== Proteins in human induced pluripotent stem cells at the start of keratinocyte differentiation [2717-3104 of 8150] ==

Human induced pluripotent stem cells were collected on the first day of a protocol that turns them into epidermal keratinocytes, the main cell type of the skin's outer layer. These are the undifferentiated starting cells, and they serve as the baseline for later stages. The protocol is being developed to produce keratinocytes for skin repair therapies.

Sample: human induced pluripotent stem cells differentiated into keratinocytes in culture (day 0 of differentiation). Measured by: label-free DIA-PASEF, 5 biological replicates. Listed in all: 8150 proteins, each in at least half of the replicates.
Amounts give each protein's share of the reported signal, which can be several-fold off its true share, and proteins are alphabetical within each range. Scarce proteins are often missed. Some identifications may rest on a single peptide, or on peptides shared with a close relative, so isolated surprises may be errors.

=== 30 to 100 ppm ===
Alpha- and gamma-adaptin-binding protein p34 (AAGAB); Alanine--tRNA ligase, mitochondrial (AARS2); Iron-sulfur clusters transporter ABCB7, mitochondrial (ABCB7); 3-ketoacyl-CoA thiolase, peroxisomal (ACAA1); Actin-related protein 10 (ACTR10); Adenosine deaminase (ADA); Agrin (AGRN); Cytosolic carboxypeptidase 1 (AGTPBP1); Neuroblast differentiation-associated protein AHNAK (AHNAK); Allograft inflammatory factor 1-like (AIF1L); Adenylate kinase isoenzyme 1 (AK1); A-kinase anchor protein 17A (AKAP17A).
A-kinase anchor protein 8 (AKAP8); N-acetylglucosamine-6-phosphate deacetylase (AMDHD2); Anaphase-promoting complex subunit 1 (ANAPC1); Anaphase-promoting complex subunit 5 (ANAPC5); Ankyrin repeat and SAM domain-containing protein 1A (ANKS1A); AP-1 complex subunit sigma-2 (AP1S2); Methylthioribulose-1-phosphate dehydratase (APIP); Amyloid beta precursor like protein 2 (APLP2); DNA dC->dU-editing enzyme APOBEC-3C (APOBEC3C); Rho guanine nucleotide exchange factor 1 (ARHGEF1); Rho guanine nucleotide exchange factor 40 (ARHGEF40); AT-rich interactive domain-containing protein 2 (ARID2).
Armadillo repeat-containing protein 8 (ARMC8); Set1/Ash2 histone methyltransferase complex subunit ASH2 (ASH2L); Ubiquitin-like modifier-activating enzyme ATG7 (ATG7); V-type proton ATPase subunit C 1 (ATP6V1C1); V-type proton ATPase subunit H (ATP6V1H); Lipid droplet-regulating VLDL assembly factor AUP1 (AUP1); BAG family molecular chaperone regulator 2 (BAG2); Dual E2 ubiquitin-conjugating enzyme/E3 ubiquitin-protein ligase BIRC6 (BIRC6); Serine hydrolase BPHL (BPHL); 3'(2'),5'-bisphosphate nucleotidase 1 (BPNT1); Bromodomain-containing protein 2 (BRD2); TATA-binding protein-associated factor 172 (BTAF1).
Mitotic checkpoint serine/threonine-protein kinase BUB1 (BUB1); UPF0598 protein C8orf82 (C8orf82); Calcium-binding protein 39-like (CAB39L); Calmodulin-regulated spectrin-associated protein 1 (CAMSAP1); F-actin-uncapping protein LRRC16A (CARMIL1); Chromobox protein homolog 1 (CBX1); Coiled-coil domain-containing protein 25 (CCDC25); Protein Daple (CCDC88C); Cyclin-A2 (CCNA2); CD9 antigen (CD9); Pre-mRNA-processing factor 17 (CDC40); Borealin (CDCA8).
Cyclin-dependent kinase 7 (CDK7); Centromere-associated protein E (CENPE); Centromere protein F (CENPF); Centromere protein U (CENPU); Centrosomal protein of 170 kDa (CEP170); Cilia- and flagella-associated protein 20 (CFAP20); Cilia- and flagella-associated protein 58 (CFAP58); Chromodomain-helicase-DNA-binding protein 1-like (CHD1L); Creatine kinase M-type (CKM); Ceroid-lipofuscinosis neuronal protein 6 (CLN6); Protein CMSS1 (CMSS1); Cap-specific mRNA (nucleoside-2'-O-)-methyltransferase 1 (CMTR1).
Cytochrome c oxidase assembly factor 7 (COA7); Coilin (COIL); Catechol O-methyltransferase (COMT); Coatomer subunit epsilon (COPE); Cytochrome c oxidase subunit 7A2, mitochondrial (COX7A2); Cleavage and polyadenylation specificity factor subunit 4 (CPSF4); Cartilage-associated protein (CRTAP); Ketimine reductase mu-crystallin (CRYM); Cysteine and glycine-rich protein 1 (CSRP1); Cathepsin Z (CTSZ); NADH-cytochrome b5 reductase 2 (CYB5R2); Lanosterol 14-alpha demethylase (CYP51A1).
Cytohesin-2 (CYTH2); DDB1- and CUL4-associated factor 1 (DCAF1); Serine/threonine-protein kinase DCLK1 (DCLK1); DCN1-like protein 1 (DCUN1D1); Protein DDI1 homolog 1 (DDI1); Probable ATP-dependent RNA helicase DDX28 (DDX28); ATP-dependent RNA helicase DHX33 (DHX33); Disks large homolog 5 (DLG5); DnaJ homolog subfamily A member 4 (DNAJA4); UDP-N-acetylglucosamine--dolichyl-phosphate N-acetylglucosaminephosphotransferase (DPAGT1); Sister chromatid cohesion protein DCC1 (DSCC1); Dual specificity protein phosphatase 23 (DUSP23).
ELL-associated factor 1 (EAF1); Histone-lysine N-methyltransferase EHMT2 (EHMT2); Eukaryotic translation initiation factor 2D (EIF2D); Eukaryotic translation initiation factor 4E type 2 (EIF4E2); ER membrane protein complex subunit 4 (EMC4); Endoplasmic reticulum membrane protein complex subunit 7 (EMC7); Ectonucleotide pyrophosphatase/phosphodiesterase family member 1 (ENPP1); Histone acetyltransferase p300 (EP300); ELKS/Rab6-interacting/CAST family member 1 (ERC1); General transcription and DNA repair factor IIH helicase subunit XPD (ERCC2); DNA excision repair protein ERCC-6-like (ERCC6L); Enhancer of rudimentary homolog (ERH).
ERI1 exoribonuclease 3 (ERI3); Extended synaptotagmin-2 (ESYT2); Exocyst complex component 2 (EXOC2); Exocyst complex component 7 (EXOC7); Exostosin-like 2 (EXTL2); Fatty acid-binding protein, brain (FABP7); Fumarylacetoacetase (FAH); Protein FAM118B (FAM118B); Protein FAM133B (FAM133B); FAST kinase domain-containing protein 5, mitochondrial (FASTKD5); F-box/LRR-repeat protein 18 (FBXL18); rRNA-processing protein FCF1 homolog (FCF1).
Four and a half LIM domains protein 1 (FHL1); FH1/FH2 domain-containing protein 1 (FHOD1); Peptidyl-prolyl cis-trans isomerase FKBP11 (FKBP11); Fructosamine-3-kinase (FN3K); Fibronectin type III and SPRY domain-containing protein 1 (FSD1); Cyclin-G-associated kinase (GAK); Galactose mutarotase (GALM); Polypeptide N-acetylgalactosaminyltransferase 2 (GALNT2); Glutamate--cysteine ligase catalytic subunit (GCLC); mRNA export factor GLE1 (GLE1); Glia maturation factor beta (GMFB); Guanine nucleotide-binding protein subunit alpha-11 (GNA11).
Guanine nucleotide-binding protein-like 3-like protein (GNL3L); Dihydroxyacetone phosphate acyltransferase (GNPAT); N-acetylglucosamine-6-sulfatase (GNS); Golgin subfamily A member 2 (GOLGA2); GPI-anchor transamidase component GPAA1 (GPAA1); Glycerophosphocholine phosphodiesterase GPCPD1 (GPCPD1); Neuronal membrane glycoprotein M6-b (GPM6B); Growth factor receptor-bound protein 7 (GRB7); GRIP1-associated protein 1 (GRIPAP1); PTB domain-containing engulfment adapter protein 1 (GULP1); Glycogenin-1 (GYG1); Glycogen [starch] synthase, muscle (GYS1).
Glycogen [starch] synthase, liver (GYS2); Histone H1.1 (H1-1); HAUS augmin-like complex subunit 5 (HAUS5); Holocytochrome c-type synthase (HCCS); Haloacid dehalogenase-like hydrolase domain-containing protein 2 (HDHD2); HIRA-interacting protein 3 (HIRIP3); Porphobilinogen deaminase (HMBS); Non-histone chromosomal protein HMG-17 (HMGN2); Heat shock 70 kDa protein 4L (HSPA4L); NF-kappa-B essential modulator (IKBKG); U3 small nucleolar ribonucleoprotein protein IMP4 (IMP4); Protein IMPACT (IMPACT).
Inosine-5'-monophosphate dehydrogenase 1 (IMPDH1); Inner centromere protein (INCENP); Inhibitor of growth protein 5 (ING5); Integrator complex subunit 3 (INTS3); Interferon-inducible GTPase 5 (IRGC); Integrin beta-5 (ITGB5); Intersectin-1 (ITSN1); Influenza virus NS1A-binding protein (IVNS1ABP); Bifunctional arginine demethylase and lysyl-hydroxylase JMJD6 (JMJD6); Histone acetyltransferase KAT7 (KAT7); Katanin p80 WD40 repeat-containing subunit B1 (KATNB1); BTB/POZ domain-containing protein KCTD15 (KCTD15).
3-ketodihydrosphingosine reductase (KDSR); Uncharacterized protein KIAA2013 (KIAA2013); Kelch domain-containing protein 4 (KLHDC4); KRR1 small subunit processome component homolog (KRR1); Keratin, type I cytoskeletal 15 (KRT15); Keratin, type II cuticular Hb4 (KRT84); L-2-hydroxyglutarate dehydrogenase, mitochondrial (L2HGDH); Ladinin-1 (LAD1); Laminin subunit beta-1 (LAMB1); Laminin subunit gamma-1 (LAMC1); Ragulator complex protein LAMTOR1 (LAMTOR1); LanC-like protein 2 (LANCL2).
Inner nuclear membrane protein Man1 (LEMD3); LIM domain-containing protein 1 (LIMD1); LIM and senescent cell antigen-like-containing domain protein 1 (LIMS1); LLGL scribble cell polarity complex component 2 (LLGL2); LIM and cysteine-rich domains protein 1 (LMCD1); Alpha-2-macroglobulin receptor-associated protein (LRPAP1); Leucine-rich repeat-containing protein 45 (LRRC45); Leucine zipper protein 1 (LUZP1); Leucine zipper transcription factor-like protein 1 (LZTFL1); Cation-dependent mannose-6-phosphate receptor (M6PR); Membrane-associated guanylate kinase, WW and PDZ domain-containing protein 1 (MAGI1); Mitogen-activated protein kinase kinase kinase 5 (MAP3K5).
MAP7 domain-containing protein 3 (MAP7D3); Microtubule-associated protein RP/EB family member 2 (MAPRE2); Serine/threonine-protein kinase MARK2 (MARK2); Germinal-center associated nuclear protein (MCM3AP); Midkine (MDK); Mediator of RNA polymerase II transcription subunit 20 (MED20); Mediator of RNA polymerase II transcription subunit 25 (MED25); Mediator of RNA polymerase II transcription subunit 4 (MED4); Maternal embryonic leucine zipper kinase (MELK); Menin (MEN1); eEF1A lysine and N-terminal methyltransferase (METTL13); RNA N(6)-adenosine-methyltransferase METTL16 (METTL16).
tRNA N(3)-cytidine methyltransferase METTL2B (METTL2B); N(6)-adenosine-methyltransferase catalytic subunit METTL3 (METTL3); RNA-binding protein MEX3A (MEX3A); Transport and Golgi organization protein 1 homolog (MIA3); Mitochondrial intermediate peptidase (MIPEP); DNA mismatch repair protein Mlh1 (MLH1); ATPase MORC2 (MORC2); Large ribosomal subunit protein uL2m (MRPL2); Large ribosomal subunit protein bL34m (MRPL34); Large ribosomal subunit protein mL48 (MRPL48); Large ribosomal subunit protein mL53 (MRPL53); Small ribosomal subunit protein uS5m (MRPS5).
NADH-ubiquinone oxidoreductase chain 1 (MT-ND1); Serine/threonine-protein kinase mTOR (MTOR); Myosin-14 (MYH14); Myosin-IIIb (MYO3B); Alpha-N-acetylglucosaminidase (NAGLU); Gamma-soluble NSF attachment protein (NAPG); Nibrin (NBN); Condensin-2 complex subunit D3 (NCAPD3); Cytoplasmic protein NCK2 (NCK2); Nuclear receptor coactivator 5 (NCOA5); Nucleoporin NDC1 (NDC1); NADH dehydrogenase [ubiquinone] 1 alpha subcomplex subunit 2 (NDUFA2).
NADH dehydrogenase [ubiquinone] 1 alpha subcomplex subunit 7 (NDUFA7); Complex I intermediate-associated protein 30, mitochondrial (NDUFAF1); NADH dehydrogenase [ubiquinone] 1 beta subcomplex subunit 7 (NDUFB7); NADH dehydrogenase [ubiquinone] 1 subunit C2 (NDUFC2); E3 ubiquitin-protein ligase NEDD4-like (NEDD4L); Serine/threonine-protein kinase Nek9 (NEK9); E3 ubiquitin-protein ligase NEURL3 (NEURL3); Cysteine desulfurase (NFS1); Nuclear transcription factor Y subunit beta (NFYB); Nipped-B-like protein (NIPBL); Neuroligin-4, X-linked (NLGN4X); 60S ribosomal export protein NMD3 (NMD3).
Nucleolar protein 14 (NOP14); GTPase NRas (NRAS); Cytosolic Fe-S cluster assembly factor NUBP1 (NUBP1); Cytosolic Fe-S cluster assembly factor NUBP2 (NUBP2); Diphosphoinositol polyphosphate phosphohydrolase 3-beta (NUDT11); Nuclear transport factor 2 (NUTF2); Noelin-2 (OLFM2); Oxysterol-binding protein-related protein 11 (OSBPL11); tRNA N6-adenosine threonylcarbamoyltransferase (OSGEP); Prolyl 3-hydroxylase 3 (P3H3); p21-activated protein kinase-interacting protein 1 (PAK1IP1); Palladin (PALLD).
Poly(ADP-ribose) glycohydrolase (PARG); Poly [ADP-ribose] polymerase 2 (PARP2); POZ-, AT hook-, and zinc finger-containing protein 1 (PATZ1); Pyruvate carboxylase, mitochondrial (PC); Polycomb group RING finger protein 2 (PCGF2); 2',5'-phosphodiesterase 12 (PDE12); Protein disulfide-isomerase A5 (PDIA5); PDZ domain-containing protein 11 (PDZD11); Peroxisomal membrane protein 11B (PEX11B); Phosphoacetylglucosamine mutase (PGM3); Histone lysine demethylase PHF8 (PHF8); PH-interacting protein (PHIP).
Phosphatidylinositol 5-phosphate 4-kinase type-2 gamma (PIP4K2C); Peroxisomal sarcosine oxidase (PIPOX); Serine/threonine-protein kinase N1 (PKN1); Serine/threonine-protein kinase N2 (PKN2); Group 3 secretory phospholipase A2 (PLA2G3); Phospholipase A and acyltransferase 3 (PLAAT3); Phospholipase B-like 1 (PLBD1); Putative phospholipase B-like 2 (PLBD2); Plasminogen receptor (KT) (PLGRKT); Melanocyte protein PMEL (PMEL); GDP-fucose protein O-fucosyltransferase 1 (POFUT1); DNA polymerase alpha catalytic subunit (POLA1).
DNA polymerase delta subunit 2 (POLD2); DNA-directed RNA polymerase I subunit RPA2 (POLR1B); DNA-directed RNA polymerase I subunit RPA49 (POLR1E); DNA-directed RNA polymerase I subunit RPA34 (POLR1G); POTE ankyrin domain family member F (POTEF); Periphilin-1 (PPHLN1); Nuclear inhibitor of protein phosphatase 1 (PPP1R8); Serine/threonine-protein phosphatase 2B catalytic subunit gamma isoform (PPP3CC); Serine/threonine-protein phosphatase 4 regulatory subunit 3A (PPP4R3A); DNA primase small subunit (PRIM1); cAMP-dependent protein kinase catalytic subunit alpha (PRKACA); cAMP-dependent protein kinase catalytic subunit beta (PRKACB).
5'-AMP-activated protein kinase subunit gamma-1 (PRKAG1); Proteasome assembly chaperone 2 (PSMG2); Prostaglandin E synthase 2 (PTGES2); Prostacyclin synthase (PTGIS); Tyrosine-protein phosphatase non-receptor type 9 (PTPN9); Ras-related protein Rab-21 (RAB21); Ras-related protein Rab-38 (RAB38); Ras-related protein Rab-9A (RAB9A); Ran-binding protein 9 (RANBP9); Rap1 GTPase-GDP dissociation stimulator 1 (RAP1GDS1); RNA-binding protein 10 (RBM10); Putative RNA-binding protein 15B (RBM15B).
Pre-mRNA-splicing factor RBM22 (RBM22); RNA-binding protein 27 (RBM27); RNA-binding protein 34 (RBM34); RalBP1-associated Eps domain-containing protein 1 (REPS1); Rho-related GTP-binding protein RhoC (RHOC); Ribonuclease H2 subunit C (RNASEH2C); Rho-associated protein kinase 2 (ROCK2); Reactive oxygen species modulator 1 (ROMO1); RNA polymerase II-associated protein 1 (RPAP1); Ras-related GTP-binding protein A (RRAGA); Ras-related GTP-binding protein C (RRAGC); Ras-related protein R-Ras (RRAS).
Ribonucleoside-diphosphate reductase subunit M2 B (RRM2B); Arginine/serine-rich coiled-coil protein 2 (RSRC2); Protein SAAL1 (SAAL1); Histone deacetylase complex subunit SAP130 (SAP130); Histone deacetylase complex subunit SAP30 (SAP30); Secretory carrier-associated membrane protein 1 (SCAMP1); Retinoid-inducible serine carboxypeptidase (SCPEP1); Protein transport protein Sec24B (SEC24B); Selenoprotein F (SELENOF); Septin-8 (SEPTIN8); Histone-lysine N-methyltransferase SETDB1 (SETDB1); SH3 and PX domain-containing protein 2B (SH3PXD2B).
S-phase kinase-associated protein 2 (SKP2); Metal cation symporter ZIP14 (SLC39A14); Cationic amino acid transporter 3 (SLC7A3); Nonsense-mediated mRNA decay factor SMG9 (SMG9); Smoothelin-like protein 2 (SMTNL2); Histone-lysine N-methyltransferase SMYD3 (SMYD3); Protein-lysine N-trimethyltransferase SMYD5 (SMYD5); Spartin (SPART); 28S rRNA (uridine-N(3))-methyltransferase (SPOUT1); Serine palmitoyltransferase 2 (SPTLC2); Helicase SRCAP (SRCAP); Signal recognition particle receptor subunit alpha (SRPRA).
Signal transducing adapter molecule 1 (STAM); STAM-binding protein (STAMBP); Signal transducer and activator of transcription 5B (STAT5B); Serine/threonine-protein kinase 4 (STK4); ATP-dependent RNA helicase SUPV3L1, mitochondrial (SUPV3L1); Surfeit locus protein 1 (SURF1); Synapse differentiation-inducing gene protein 1 (SYNDIG1); Transforming acidic coiled-coil-containing protein 3 (TACC3); Transcriptional adapter 2-beta (TADA2B); Transducin beta-like protein 2 (TBL2); Transcription elongation factor A protein-like 4 (TCEAL4); Ribosome quality control complex subunit TCF25 (TCF25).
tRNA (guanine(6)-N(2))-methyltransferase THUMP3 (THUMPD3); Fructose-2,6-bisphosphatase TIGAR (TIGAR); Transducin-like enhancer protein 1 (TLE1); Translation machinery-associated protein 16 (TMA16); Transmembrane protein 106B (TMEM106B); Putative divalent cation/proton antiporter TMEM165 (TMEM165); Transmembrane protein 205 (TMEM205); Thioredoxin-related transmembrane protein 2 (TMX2); TRAF2 and NCK-interacting protein kinase (TNIK); Quinone oxidoreductase PIG3 (TP53I3); Targeting protein for Xklp2 (TPX2); Trafficking protein particle complex subunit 1 (TRAPPC1).
Trafficking protein particle complex subunit 8 (TRAPPC8); E3 ubiquitin/ISG15 ligase TRIM25 (TRIM25); TRIO and F-actin-binding protein (TRIOBP); tRNA (guanine(10)-N(2))-methyltransferase TRMT11 (TRMT11); CCA tRNA nucleotidyltransferase 1, mitochondrial (TRNT1); Tetratricopeptide repeat protein 27 (TTC27); Gamma-tubulin complex component 2 (TUBGCP2); Ubiquitin-ribosomal protein eL40 fusion protein (UBA52); Ubiquitin-conjugating enzyme E2 E2 (UBE2E2); Ubiquitin-conjugating enzyme E2 Q1 (UBE2Q1); Ubiquitin-protein ligase E3A (UBE3A); Ubiquitin-like domain-containing CTD phosphatase 1 (UBLCP1).
Putative E3 ubiquitin-protein ligase UBR7 (UBR7); Ubiquitin carboxyl-terminal hydrolase isozyme L3 (UCHL3); Uridine-cytidine kinase 2 (UCK2); Cytochrome b-c1 complex subunit 9 (UQCR10); Ubiquitin carboxyl-terminal hydrolase 15 (USP15); Ubiquitin carboxyl-terminal hydrolase 8 (USP8); Probable U3 small nucleolar RNA-associated protein 11 (UTP11); U3 small nucleolar RNA-associated protein 15 homolog (UTP15); Synaptic vesicle membrane protein VAT-1 homolog-like (VAT1L); Vacuolar protein sorting-associated protein 33B (VPS33B); Vacuolar protein sorting-associated protein 45 (VPS45); Visinin-like protein 1 (VSNL1).
WASH complex subunit 5 (WASHC5); pre-mRNA 3' end processing protein WDR33 (WDR33); GATOR2 complex protein WDR59 (WDR59); tRNA (34-2'-O)-methyltransferase regulator WDR6 (WDR6); WD repeat-containing protein 70 (WDR70); Wee1-like protein kinase (WEE1); WASP homolog-associated protein with actin, membranes and microtubules (WHAMM); Pre-mRNA-splicing regulator WTAP (WTAP); Splicing factor YJU2 (YJU2); YTH domain-containing protein 1 (YTHDC1); Zinc finger CCCH domain-containing protein 11A (ZC3H11A); Zinc finger CCCH domain-containing protein 13 (ZC3H13).
Zinc finger CCCH domain-containing protein 18 (ZC3H18); Cytoplasmic 60S subunit biogenesis factor ZNF622 (ZNF622); Zinc finger protein 687 (ZNF687); ZZ-type zinc finger-containing protein 3 (ZZZ3).